## BT_1548 Phosphoglucomutase phosphomannomutase in Bacteroides thetaiotaomicron

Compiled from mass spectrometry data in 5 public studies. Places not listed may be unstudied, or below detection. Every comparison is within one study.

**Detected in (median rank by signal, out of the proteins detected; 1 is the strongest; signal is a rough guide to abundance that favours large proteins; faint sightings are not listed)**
• cultured cells; no. 87 of 1900 (4 studies, 11 to 130)
• cultured cells (Bacteroides thetaiotaomicron with Agathobacter rectalis); no. 92 of 2000 (1 study)

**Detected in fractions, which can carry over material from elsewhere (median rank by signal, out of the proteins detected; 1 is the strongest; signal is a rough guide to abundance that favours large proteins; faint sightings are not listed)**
• cultured cells, membranes; no. 550 of 3200 (1 study)